== Gallus gallus SMYD1 (Uncharacterized protein) ==

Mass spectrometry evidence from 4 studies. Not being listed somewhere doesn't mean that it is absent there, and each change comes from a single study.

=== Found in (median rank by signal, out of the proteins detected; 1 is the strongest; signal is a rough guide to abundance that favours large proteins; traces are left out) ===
* breast muscle [rank 160 of 840 (2 studies, 110 to 220)]

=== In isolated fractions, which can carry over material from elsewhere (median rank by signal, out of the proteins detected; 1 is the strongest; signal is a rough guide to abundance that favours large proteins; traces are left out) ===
* pectoralis major muscle, sarcoplasmic reticulum [rank 480 of 1700 (1 study)]

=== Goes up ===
* chondrogenic micromass cultures from chicken embryonic limb bud chondroprogenitor cells | day 6 vs day 1 of chondrogenic culture | quantified only in Day 6 (n=3)